D-amino acid dehydrogenase small subunit (dadA), Bordetella pertussis [Q7VXF6]

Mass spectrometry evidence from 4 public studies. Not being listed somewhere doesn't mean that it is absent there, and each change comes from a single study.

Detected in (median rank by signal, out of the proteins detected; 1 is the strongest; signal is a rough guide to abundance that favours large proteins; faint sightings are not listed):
* cultured cells [rank 630 of 1500 (4 studies, 250 to 700)]

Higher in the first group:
* Bordetella pertussis Tohama I cultured in Steiner-Scholte medium; iron-depleted vs iron-replete medium, wild type: 1.8-fold (n=4)
* Bordetella pertussis Tohama I cultured in Steiner-Scholte medium; iron-depleted vs iron-replete medium, hfq mutant: 3.5-fold (n=4)
* Bordetella pertussis Tohama I cells grown in Stainer-Scholte medium; 50 mM MgSO4 modulating conditions vs non-modulating conditions, in wild type: 1.6-fold (n=5)